Hyccin PI4KA lipid kinase complex subunit 2 (HYCC2) in Sus scrofa [A0A287A4F1]

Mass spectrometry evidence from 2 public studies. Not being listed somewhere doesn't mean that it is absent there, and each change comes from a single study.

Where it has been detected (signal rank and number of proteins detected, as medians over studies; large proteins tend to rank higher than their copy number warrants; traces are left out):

• caudate nucleus	no. 1300 of 5100 (1 study)
• cerebral cortex	no. 1400 of 4600 (1 study)
• pancreatic ductal organoids	no. 5700 of 8300 (1 study)